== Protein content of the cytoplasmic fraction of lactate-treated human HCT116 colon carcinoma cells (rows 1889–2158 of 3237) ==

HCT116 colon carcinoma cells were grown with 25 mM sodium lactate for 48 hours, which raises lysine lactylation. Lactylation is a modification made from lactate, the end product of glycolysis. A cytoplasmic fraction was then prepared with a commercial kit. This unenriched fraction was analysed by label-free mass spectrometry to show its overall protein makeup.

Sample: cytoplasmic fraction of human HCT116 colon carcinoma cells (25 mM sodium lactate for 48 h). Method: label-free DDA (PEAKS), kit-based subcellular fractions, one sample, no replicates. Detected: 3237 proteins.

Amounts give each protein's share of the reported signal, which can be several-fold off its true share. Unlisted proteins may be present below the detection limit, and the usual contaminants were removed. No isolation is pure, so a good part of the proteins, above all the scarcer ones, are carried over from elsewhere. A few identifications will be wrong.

Transcriptional regulator QRICH1 (QRICH1)  19 ppm, known location: nucleus and cytoplasm
Phosphoserine phosphatase (PSPH)  19 ppm, known location: cytoplasm and cytosol
Large ribosomal subunit protein mL45 (MRPL45)  19 ppm, known location: mitochondrion
E3 ubiquitin-protein ligase RBX1 (RBX1)  19 ppm, known location: cytoplasm and nucleus
Nucleolar protein 16 (NOP16)  19 ppm, known location: nucleus and nucleolus
Ubiquitin conjugation factor E4 A (UBE4A)  19 ppm, known location: cytoplasm
Pirin (PIR)  19 ppm, known location: nucleus and cytoplasm
CCR4-NOT transcription complex subunit 2 (CNOT2)  19 ppm, known location: cytoplasm and nucleus
ADP-ribosylation factor GTPase-activating protein 1 (ARFGAP1)  19 ppm, known location: cytoplasm and Golgi
Cadherin-3 (CDH3)  19 ppm, known location: cell membrane
Cleavage stimulation factor subunit 3 (CSTF3)  19 ppm, known location: nucleus
Rho GTPase-activating protein 1 (ARHGAP1)  19 ppm, known location: cytoplasm
Cytosolic Fe-S cluster assembly factor NUBP1 (NUBP1)  19 ppm, known location: cytoplasm and nucleus
Clathrin interactor 1 (CLINT1)  19 ppm, known location: cytoplasm and perinuclear region
Periodic tryptophan protein 2 homolog (PWP2)  19 ppm, known location: nucleus and nucleolus
Polymerase delta-interacting protein 3 (POLDIP3)  19 ppm, known location: nucleus and cytoplasm
CDK-activating kinase assembly factor MAT1 (MNAT1)  19 ppm, known location: nucleus
Core-binding factor subunit beta (CBFB)  19 ppm, known location: nucleus
Ubiquinone biosynthesis protein COQ9, mitochondrial (COQ9)  19 ppm, known location: mitochondrion
Zinc finger CCCH domain-containing protein 4 (ZC3H4)  19 ppm, known location: chromosome
PCI domain-containing protein 2 (PCID2)  19 ppm, known location: cytoplasm and nucleus
Acireductone dioxygenase (ADI1)  19 ppm, known location: cytoplasm and nucleus
Golgi-specific brefeldin A-resistance guanine nucleotide exchange factor 1 (GBF1)  19 ppm, known location: Golgi and endoplasmic reticulum
Large ribosomal subunit protein mL39 (MRPL39)  19 ppm, known location: mitochondrion
WD repeat and HMG-box DNA-binding protein 1 (WDHD1)  18 ppm, known location: nucleus and nucleoplasm
Receptor expression-enhancing protein 5 (REEP5)  18 ppm, known location: endoplasmic reticulum and sarcoplasmic reticulum membrane
Tissue alpha-L-fucosidase (FUCA1)  18 ppm, known location: lysosome
PDZ domain-containing protein GIPC1 (GIPC1)  18 ppm, known location: cytoplasm and membrane
FAS-associated factor 1 (FAF1)  18 ppm, known location: nucleus
Rab-like protein 6 (RABL6)  18 ppm, known location: cytoplasm and nucleus
PIH1 domain-containing protein 1 (PIH1D1)  18 ppm, known location: nucleus
Large ribosomal subunit protein bL9m (MRPL9)  18 ppm, known location: mitochondrion
AN1-type zinc finger protein 1 (ZFAND1)  18 ppm, known location: cytoplasm and stress granule
BRISC and BRCA1-A complex member 2 (BABAM2)  18 ppm, known location: cytoplasm and nucleus
Poly(A) RNA polymerase, mitochondrial (MTPAP)  18 ppm, known location: cytoplasm and mitochondrion
Large ribosomal subunit protein uL23m (MRPL23)  18 ppm, known location: mitochondrion
Ribosomal protein S6 kinase alpha-3 (RPS6KA3)  18 ppm, known location: nucleus and cytoplasm
Large ribosomal subunit protein bL17m (MRPL17)  18 ppm, known location: mitochondrion
RNA-binding protein Raly (RALY)  18 ppm, known location: nucleus
Deoxycytidine kinase (DCK)  18 ppm, known location: nucleus
DNA-directed RNA polymerase II subunit RPB4 (POLR2D)  18 ppm, known location: nucleus
Protein NDRG3 (NDRG3)  18 ppm
Endophilin-B2 (SH3GLB2)  18 ppm, known location: cytoplasm
Protein unc-119 homolog B (UNC119B)  18 ppm, known location: cell projection and cilium
RNA polymerase II-associated protein 3 (RPAP3)  18 ppm
Asparaginyl-tRNA synthetase (NARS2)  18 ppm, known location: mitochondrion
Double-strand-break repair protein rad21 homolog (RAD21)  18 ppm, known location: nucleus and chromosome
Dual specificity mitogen-activated protein kinase kinase 1 (MAP2K1)  18 ppm, known location: cytoplasm and cytoskeleton
Ribosomal RNA small subunit methyltransferase NEP1 (EMG1)  18 ppm, known location: nucleus and nucleolus
Aspartyl/asparaginyl beta-hydroxylase (ASPH)  18 ppm, known location: endoplasmic reticulum and sarcoplasmic reticulum membrane
Small ribosomal subunit protein uS15m (MRPS15)  18 ppm, known location: mitochondrion
Ribonuclease P protein subunit p38 (RPP38)  18 ppm, known location: nucleus and nucleolus
Synaptophysin-like protein 1 (SYPL1)  18 ppm, known location: cytoplasmic vesicle membrane and melanosome
Nucleolar protein 3 (NOL3)  18 ppm, known location: nucleus and nucleolus
Retinoid-inducible serine carboxypeptidase (SCPEP1)  18 ppm, known location: secreted
WD repeat-containing protein 82 (WDR82)  18 ppm, known location: nucleus and chromosome
Isoamyl acetate-hydrolyzing esterase 1 homolog (IAH1)  18 ppm
Lysine-specific demethylase 3B (KDM3B)  17 ppm, known location: nucleus
NFU1 iron-sulfur cluster scaffold homolog, mitochondrial (NFU1)  17 ppm, known location: mitochondrion and cytoplasm
Ribosome-recycling factor, mitochondrial (MRRF)  17 ppm, known location: mitochondrion
Transcription and mRNA export factor ENY2 (ENY2)  17 ppm, known location: nucleus and nucleoplasm
DNA-directed RNA polymerase II subunit RPB9 (POLR2I)  17 ppm, known location: nucleus and nucleolus
Dr1-associated corepressor (DRAP1)  17 ppm, known location: nucleus
DNA (cytosine-5)-methyltransferase 1 (DNMT1)  17 ppm, known location: nucleus
Periodic tryptophan protein 1 homolog (PWP1)  17 ppm, known location: nucleus and nucleolus
Zinc finger CCHC domain-containing protein 8 (ZCCHC8)  17 ppm, known location: nucleus and nucleoplasm
Microtubule-actin cross-linking factor 1, isoforms 1/2/3/4/5 (MACF1)  17 ppm, known location: cytoplasm and cytoskeleton
Ubiquitin-conjugating enzyme E2 H (UBE2H)  17 ppm
Small ribosomal subunit protein bS18m (MRPS18C)  17 ppm, known location: mitochondrion
Aldehyde dehydrogenase family 16 member A1 (ALDH16A1)  17 ppm
E3 ubiquitin-protein ligase TRIP12 (TRIP12)  17 ppm, known location: nucleus and nucleoplasm
Serine/threonine-protein phosphatase 1 regulatory subunit 10 (PPP1R10)  17 ppm, known location: nucleus and chromosome
DNA-directed RNA polymerase III subunit RPC1 (POLR3A)  17 ppm, known location: nucleus and cytoplasm
Deubiquitinase OTUD6B (OTUD6B)  17 ppm
Methylthioribose-1-phosphate isomerase (MRI1)  17 ppm, known location: nucleus and cytoplasm
Ran-binding protein 9 (RANBP9)  17 ppm, known location: cytoplasm and nucleus
Large ribosomal subunit protein uL29m (MRPL47)  17 ppm, known location: mitochondrion
Ras-related protein Rab-1A (RAB1A)  17 ppm, known location: Golgi and endoplasmic reticulum
General transcription and DNA repair factor IIH helicase subunit XPD (ERCC2)  17 ppm, known location: nucleus and cytoplasm
Large ribosomal subunit protein mL49 (MRPL49)  17 ppm, known location: mitochondrion
Protein LSM14 homolog B (LSM14B)  17 ppm, known location: cytoplasm and cytoplasmic ribonucleoprotein granule
Importin-11 (IPO11)  17 ppm, known location: cytoplasm and nucleus
Nuclear receptor-binding protein (NRBP1)  17 ppm, known location: cytoplasm and cell cortex
U3 small nucleolar ribonucleoprotein protein MPP10 (MPHOSPH10)  17 ppm, known location: nucleus and nucleolus
Complex I assembly factor ACAD9, mitochondrial (ACAD9)  17 ppm, known location: mitochondrion
Methyl-CpG-binding domain protein 2 (MBD2)  17 ppm, known location: nucleus and chromosome
Protein S100-A16 (S100A16)  17 ppm, known location: nucleus and nucleolus
Phosphoenolpyruvate carboxykinase [GTP], mitochondrial (PCK2)  17 ppm, known location: mitochondrion
THO complex subunit 2 (THOC2)  16 ppm, known location: nucleus and cytoplasm
Pre-mRNA-splicing factor ATP-dependent RNA helicase DHX16 (DHX16)  16 ppm, known location: nucleus and nucleoplasm
Cleavage and polyadenylation specificity factor subunit 1 (CPSF1)  16 ppm, known location: nucleus and nucleoplasm
Stromal cell-derived factor 2-like protein 1 (SDF2L1)  16 ppm, known location: endoplasmic reticulum
tRNA (34-2'-O)-methyltransferase regulator WDR6 (WDR6)  16 ppm, known location: cytoplasm
RNA-binding protein 33 (RBM33)  16 ppm, known location: nucleus and cytoplasm
DNA-directed RNA polymerases I, II, and III subunit RPABC3 (POLR2H)  16 ppm, known location: nucleus and nucleolus
Transcription factor p65 (RELA)  16 ppm, known location: nucleus and cytoplasm
Proteasome activator complex subunit 4 (PSME4)  16 ppm, known location: cytoplasm and cytosol
V-type proton ATPase subunit C 1 (ATP6V1C1)  16 ppm, known location: cytoplasmic vesicle and secretory vesicle
Cyclin-dependent kinase 2 (CDK2)  16 ppm, known location: cytoplasm and cytoskeleton
Malonyl-CoA-acyl carrier protein transacylase, mitochondrial (MCAT)  16 ppm, known location: mitochondrion
Tubulin-specific chaperone E (TBCE)  16 ppm, known location: cytoplasm and cytoskeleton
CD81 antigen (CD81)  16 ppm, known location: cell membrane and basolateral cell membrane
Histone-lysine N-methyltransferase EHMT2 (EHMT2)  16 ppm, known location: nucleus and chromosome
Vacuolar protein sorting-associated protein 4A (VPS4A)  16 ppm, known location: late endosome membrane and midbody
Protein HGH1 homolog (HGH1)  16 ppm
Endothelial protein C receptor (PROCR)  16 ppm, known location: membrane
Ubiquilin-4 (UBQLN4)  16 ppm, known location: nucleus and cytoplasm
Malignant T-cell-amplified sequence 1 (MCTS1)  16 ppm, known location: cytoplasm
Fermitin family homolog 2 (FERMT2)  16 ppm, known location: cytoplasm and cell cortex
Death domain-associated protein 6 (DAXX)  16 ppm, known location: cytoplasm and nucleus
Queuine tRNA-ribosyltransferase accessory subunit 2 (QTRT2)  16 ppm, known location: cytoplasm and mitochondrion
YLP motif-containing protein 1 (YLPM1)  16 ppm, known location: nucleus
Telomerase Cajal body protein 1 (WRAP53)  16 ppm, known location: nucleus and cajal body
Hypoxia-inducible factor 1-alpha inhibitor (HIF1AN)  16 ppm, known location: nucleus and cytoplasm
tRNA (adenine(58)-N(1))-methyltransferase non-catalytic subunit TRM6 (TRMT6)  16 ppm, known location: nucleus
Ubiquitin-conjugating enzyme E2 E2 (UBE2E2)  16 ppm
E3 ubiquitin-protein ligase CHIP (STUB1)  16 ppm, known location: cytoplasm and nucleus
ATP-dependent RNA helicase DDX55 (DDX55)  16 ppm, known location: nucleus and nucleoplasm
Transcription factor Sp1 (SP1)  16 ppm, known location: nucleus and cytoplasm
NADH dehydrogenase [ubiquinone] 1 alpha subcomplex assembly factor 2 (NDUFAF2)  16 ppm, known location: mitochondrion
DNA mismatch repair protein Msh2 (MSH2)  16 ppm, known location: nucleus and chromosome
Pre-mRNA-splicing factor ATP-dependent RNA helicase PRP16 (DHX38)  15 ppm, known location: nucleus
Programmed cell death protein 6 (PDCD6)  15 ppm, known location: endoplasmic reticulum and cytoplasmic vesicle
Ubiquitin-protein ligase E3C (UBE3C)  15 ppm
Heat shock 70 kDa protein 12A (HSPA12A)  15 ppm, known location: cytoplasm and nucleus
DNA repair protein XRCC1 (XRCC1)  15 ppm, known location: nucleus and chromosome
Protein FAM98A (FAM98A)  15 ppm
Probable proline--tRNA ligase, mitochondrial (PARS2)  15 ppm, known location: mitochondrion
BAG family molecular chaperone regulator 3 (BAG3)  15 ppm, known location: nucleus and cytoplasm
Protein SAAL1 (SAAL1)  15 ppm, known location: nucleus
WD repeat-containing protein 36 (WDR36)  15 ppm, known location: nucleus and nucleolus
5'-nucleotidase domain-containing protein 3 (NT5DC3)  15 ppm
Mediator of DNA damage checkpoint protein 1 (MDC1)  15 ppm, known location: nucleus and chromosome
Cleavage and polyadenylation specificity factor subunit 3 (CPSF3)  15 ppm, known location: nucleus
Putative endoplasmin-like protein (HSP90B2P)  15 ppm
Signal transducer and activator of transcription 3 (STAT3)  15 ppm, known location: cytoplasm and nucleus
Protein MEMO1 (MEMO1)  15 ppm
RNA-binding protein PNO1 (PNO1)  15 ppm, known location: nucleus and nucleolus
Calretinin (CALB2)  15 ppm, known location: synapse and cell projection
Huntingtin-interacting protein 1-related protein (HIP1R)  15 ppm, known location: cytoplasm and perinuclear region
Fatty acid CoA ligase Acsl3 (ACSL3)  15 ppm, known location: mitochondrion and peroxisome
Delta-1-pyrroline-5-carboxylate dehydrogenase, mitochondrial (ALDH4A1)  15 ppm, known location: mitochondrion
Bis(5'-adenosyl)-triphosphatase ENPP4 (ENPP4)  15 ppm, known location: cell membrane
E3 ubiquitin-protein ligase RNF213 (RNF213)  15 ppm, known location: cytoplasm and cytosol
Gasdermin-D (GSDMD)  15 ppm, known location: cytoplasm and cytosol
Protein FAM3C (FAM3C)  15 ppm, known location: secreted and cytoplasmic vesicle
Ubiquitin-associated protein 2 (UBAP2)  15 ppm, known location: nucleus and chromosome
Epidermal growth factor receptor kinase substrate 8-like protein 2 (EPS8L2)  15 ppm, known location: cytoplasm and cell projection
Lariat debranching enzyme (DBR1)  15 ppm, known location: nucleus
Queuine tRNA-ribosyltransferase catalytic subunit 1 (QTRT1)  15 ppm, known location: cytoplasm and mitochondrion
Acyl-coenzyme A diphosphatase NUDT19 (NUDT19)  15 ppm, known location: peroxisome
Membrane-associated progesterone receptor component 1 (PGRMC1)  15 ppm, known location: microsome membrane and smooth endoplasmic reticulum membrane
Heat shock 70 kDa protein 6 (HSPA6)  15 ppm
Trafficking protein particle complex subunit 3 (TRAPPC3)  15 ppm, known location: Golgi and endoplasmic reticulum
Oxysterol-binding protein-related protein 3 (OSBPL3)  15 ppm, known location: endoplasmic reticulum and cytoplasm
rRNA-processing protein UTP23 homolog (UTP23)  14 ppm, known location: nucleus and nucleolus
Afadin (AFDN)  14 ppm, known location: cell junction and adherens junction
mRNA-decapping enzyme 1A (DCP1A)  14 ppm, known location: cytoplasm and p-body
Cystathionine gamma-lyase (CTH)  14 ppm, known location: cytoplasm
Dipeptidyl peptidase 9 (DPP9)  14 ppm, known location: cytoplasm and cytosol
Serine/threonine-protein phosphatase 2A 56 kDa regulatory subunit delta isoform (PPP2R5D)  14 ppm, known location: cytoplasm and nucleus
HLA class I histocompatibility antigen, C alpha chain (HLA-C)  14 ppm, known location: cell membrane and endoplasmic reticulum
Extended synaptotagmin-2 (ESYT2)  14 ppm, known location: cell membrane and endoplasmic reticulum
CCA tRNA nucleotidyltransferase 1, mitochondrial (TRNT1)  14 ppm, known location: mitochondrion and cytoplasm
DCN1-like protein 1 (DCUN1D1)  14 ppm, known location: nucleus and cytoplasm
Sequestosome-1 (SQSTM1)  14 ppm, known location: cytoplasmic vesicle and autophagosome
E3 ubiquitin-protein ligase BRE1A (RNF20)  14 ppm, known location: nucleus
RNA-binding protein 34 (RBM34)  14 ppm, known location: nucleus and nucleolus
Ribonuclease P protein subunit p25-like protein (RPP25L)  14 ppm, known location: nucleus
G-patch domain and KOW motifs-containing protein (GPKOW)  14 ppm, known location: nucleus
Tight junction protein 2 (TJP2)  14 ppm, known location: cell junction and adherens junction
DNA-directed RNA polymerase II subunit RPB11-a (POLR2J)  14 ppm, known location: nucleus
Dual E2 ubiquitin-conjugating enzyme/E3 ubiquitin-protein ligase BIRC6 (BIRC6)  14 ppm, known location: Golgi and endosome
Mannose-1-phosphate guanylyltransferase regulatory subunit alpha (GMPPA)  14 ppm, known location: cytoplasm
Peptidyl-prolyl cis-trans isomerase E (PPIE)  14 ppm, known location: nucleus
Integrin-linked kinase-associated serine/threonine phosphatase 2C (ILKAP)  14 ppm, known location: cytoplasm
Large ribosomal subunit protein mL52 (MRPL52)  14 ppm, known location: mitochondrion
Translation initiation factor eIF2B subunit delta (EIF2B4)  14 ppm, known location: cytoplasm and cytosol
AP-1 complex subunit mu-2 (AP1M2)  14 ppm, known location: Golgi and cytoplasmic vesicle
Large ribosomal subunit protein uL14m (MRPL14)  14 ppm, known location: mitochondrion
Peptidyl-prolyl cis-trans isomerase FKBP10 (FKBP10)  14 ppm, known location: endoplasmic reticulum
Glutathione S-transferase kappa 1 (GSTK1)  14 ppm, known location: peroxisome
Rho-associated protein kinase 1 (ROCK1)  14 ppm, known location: cytoplasm and cytoskeleton
NF-kappa-B-repressing factor (NKRF)  14 ppm, known location: nucleus and nucleolus
Ataxin-2 (ATXN2)  14 ppm, known location: cytoplasm
DnaJ homolog subfamily C member 2 (DNAJC2)  14 ppm, known location: nucleus and cytoplasm
B-cell receptor-associated protein 31 (BCAP31)  14 ppm, known location: endoplasmic reticulum
Alkyldihydroxyacetonephosphate synthase, peroxisomal (AGPS)  14 ppm, known location: peroxisome
Pumilio homolog 3 (PUM3)  13 ppm, known location: nucleus and nucleolus
Protein canopy homolog 3 (CNPY3)  13 ppm, known location: endoplasmic reticulum
Translation initiation factor eIF2B subunit beta (EIF2B2)  13 ppm, known location: cytoplasm and cytosol
Cilia- and flagella-associated protein 20 (CFAP20)  13 ppm, known location: nucleus and cytoplasm
Ethanolamine-phosphate cytidylyltransferase (PCYT2)  13 ppm
Serine/threonine-protein kinase MRCK beta (CDC42BPB)  13 ppm, known location: cytoplasm and cell membrane
Probable serine carboxypeptidase CPVL (CPVL)  13 ppm
Large ribosomal subunit protein uL18m (MRPL18)  13 ppm, known location: mitochondrion
Membrane-associated guanylate kinase, WW and PDZ domain-containing protein 1 (MAGI1)  13 ppm, known location: cell junction and tight junction
Inosine-5'-monophosphate dehydrogenase 1 (IMPDH1)  13 ppm, known location: cytoplasm and nucleus
Catenin alpha-2 (CTNNA2)  13 ppm, known location: cell membrane and cytoplasm
Ribose-5-phosphate isomerase (RPIA)  13 ppm
Epsin-1 (EPN1)  13 ppm, known location: cytoplasm and cell membrane
Peroxisomal acyl-coenzyme A oxidase 1 (ACOX1)  13 ppm, known location: peroxisome
Ribosome quality control complex subunit NEMF (NEMF)  13 ppm, known location: cytoplasm and cytosol
Liprin-beta-1 (PPFIBP1)  13 ppm, known location: cytoplasm and cell cortex
Chronophin (PDXP)  13 ppm, known location: cytoplasm and cytosol
182 kDa tankyrase-1-binding protein (TNKS1BP1)  13 ppm, known location: nucleus and cytoplasm
Ras-related C3 botulinum toxin substrate 2 (RAC2)  13 ppm, known location: cytoplasm
Large ribosomal subunit protein mL62 (MRPL58)  13 ppm, known location: mitochondrion
ADP-ribose pyrophosphatase, mitochondrial (NUDT9)  13 ppm, known location: mitochondrion
Kanadaptin (SLC4A1AP)  13 ppm, known location: nucleus and cytoplasm
NACHT, LRR and PYD domains-containing protein 2 (NLRP2)  13 ppm, known location: cytoplasm
Nucleus accumbens-associated protein 1 (NACC1)  13 ppm, known location: nucleus and cytoplasm
Serine/arginine-rich splicing factor 4 (SRSF4)  13 ppm, known location: nucleus
Selenocysteine lyase (SCLY)  13 ppm, known location: cytoplasm and cytosol
Protein farnesyltransferase/geranylgeranyltransferase type-1 subunit alpha (FNTA)  13 ppm
General transcription factor IIE subunit 1 (GTF2E1)  13 ppm, known location: nucleus
Protein FAM136A (FAM136A)  13 ppm
Cysteine and glycine-rich protein 1 (CSRP1)  13 ppm, known location: nucleus
Copine-7 (CPNE7)  13 ppm, known location: cytoplasm and nucleus
Large ribosomal subunit protein uL11m (MRPL11)  13 ppm, known location: mitochondrion
Epidermal growth factor receptor substrate 15 (EPS15)  13 ppm, known location: cytoplasm and cell membrane
SH3 domain-containing kinase-binding protein 1 (SH3KBP1)  13 ppm, known location: cytoplasm and cytoskeleton
Deoxyribonuclease TATDN1 (TATDN1)  13 ppm, known location: nucleus
ATP-dependent DNA helicase Q1 (RECQL)  13 ppm, known location: nucleus
Kunitz-type protease inhibitor 1 (SPINT1)  13 ppm, known location: secreted and cytoplasm
Ubiquitin-conjugating enzyme E2 G1 (UBE2G1)  13 ppm
Lambda-crystallin homolog (CRYL1)  13 ppm, known location: cytoplasm
Interferon regulatory factor 2-binding protein 2 (IRF2BP2)  13 ppm, known location: cytoplasm and nucleus
Condensin complex subunit 1 (NCAPD2)  13 ppm, known location: nucleus and cytoplasm
Nucleoporin SEH1 (SEH1L)  13 ppm, known location: chromosome and centromere
Alpha-N-acetylgalactosaminidase (NAGA)  13 ppm, known location: lysosome
Deubiquitinating protein VCPIP1 (VCPIP1)  13 ppm, known location: nucleus and cytoplasm
Synaptogyrin-2 (SYNGR2)  13 ppm, known location: cytoplasmic vesicle membrane and cytoplasmic vesicle
Ribosyldihydronicotinamide dehydrogenase [quinone] (NQO2)  13 ppm, known location: cytoplasm
Isocitrate dehydrogenase [NAD] subunit gamma, mitochondrial (IDH3G)  13 ppm, known location: mitochondrion
DNA-directed RNA polymerase I subunit RPA49 (POLR1E)  13 ppm, known location: nucleus and nucleolus
General transcription factor IIH subunit 4 (GTF2H4)  13 ppm, known location: nucleus
Ankyrin-3 (ANK3)  13 ppm, known location: cytoplasm and cytoskeleton
DDB1- and CUL4-associated factor 8 (DCAF8)  13 ppm, known location: nucleus and cytoplasm
DNA polymerase delta catalytic subunit (POLD1)  13 ppm, known location: nucleus
Phosphatidylinositol transfer protein alpha isoform (PITPNA)  13 ppm, known location: cytoplasm and nucleus
Translation initiation factor eIF2 assembly protein (CDC123)  12 ppm, known location: cytoplasm
Ethylmalonyl-CoA decarboxylase (ECHDC1)  12 ppm, known location: cytoplasm and cytosol
Large ribosomal subunit protein mL66 (MRPS18A)  12 ppm, known location: mitochondrion
Integrator complex subunit 1 (INTS1)  12 ppm, known location: nucleus
Protein FRG1 (FRG1)  12 ppm, known location: nucleus and cajal body
WD repeat-containing protein 43 (WDR43)  12 ppm, known location: nucleus and nucleolus
Activating signal cointegrator 1 (TRIP4)  12 ppm, known location: nucleus and cytoplasm
Succinate-semialdehyde dehydrogenase, mitochondrial (ALDH5A1)  12 ppm, known location: mitochondrion
N-alpha-acetyltransferase 25, NatB auxiliary subunit (NAA25)  12 ppm, known location: cytoplasm
Exportin-T (XPOT)  12 ppm, known location: nucleus and cytoplasm
Charged multivesicular body protein 1a (CHMP1A)  12 ppm, known location: cytoplasm and endosome membrane
Structural maintenance of chromosomes protein 4 (SMC4)  12 ppm, known location: nucleus and cytoplasm
BAR/IMD domain-containing adapter protein 2 (BAIAP2)  12 ppm, known location: cytoplasm and membrane
Developmentally-regulated GTP-binding protein 2 (DRG2)  12 ppm, known location: nucleus and cytoplasm
Osteoclast-stimulating factor 1 (OSTF1)  12 ppm, known location: cytoplasm
2-aminoethanethiol dioxygenase (ADO)  12 ppm
Ubiquitin-like modifier-activating enzyme 5 (UBA5)  12 ppm, known location: cytoplasm and nucleus
Large ribosomal subunit protein mL54 (MRPL54)  12 ppm, known location: mitochondrion
Dual specificity mitogen-activated protein kinase kinase 3 (MAP2K3)  12 ppm
Retinoid-binding protein 7 (RBP7)  12 ppm, known location: cytoplasm
Dimethyladenosine transferase (DIMT1)  12 ppm, known location: nucleus and nucleoplasm
DNA-directed RNA polymerase II subunit RPB7 (POLR2G)  12 ppm, known location: nucleus
Cation-dependent mannose-6-phosphate receptor (M6PR)  12 ppm, known location: lysosome
Solute carrier family 2, facilitated glucose transporter member 1 (SLC2A1)  12 ppm, known location: cell membrane and melanosome
Alpha-N-acetylglucosaminidase (NAGLU)  12 ppm, known location: lysosome
Cyclin-L1 (CCNL1)  12 ppm, known location: nucleus and nucleoplasm
ADP-ribosylation factor-like protein 1 (ARL1)  12 ppm, known location: Golgi and membrane
Serine/threonine-protein phosphatase 2A catalytic subunit beta isoform (PPP2CB)  12 ppm, known location: cytoplasm and nucleus
Alpha-taxilin (TXLNA)  12 ppm